# GRK2, G protein-coupled receptor kinase, Gallus gallus

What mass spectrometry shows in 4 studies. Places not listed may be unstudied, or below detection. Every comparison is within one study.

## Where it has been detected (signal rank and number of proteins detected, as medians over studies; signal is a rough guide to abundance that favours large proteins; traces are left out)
- DT40 cells  #1900 of 4100 (1 study)
- brain  #2800 of 6300 (1 study)
- bursa of Fabricius (Gallus gallus with Reticuloendotheliosis virus)  #3600 of 5600 (1 study)

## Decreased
- day 15 vs day 1 of chondrogenic culture [chondrogenic micromass cultures from chicken embryonic limb bud chondroprogenitor cells]: 2.1× (n=3)
- day 6 vs day 1 of chondrogenic culture [chondrogenic micromass cultures from chicken embryonic limb bud chondroprogenitor cells]: 2.1× (n=3)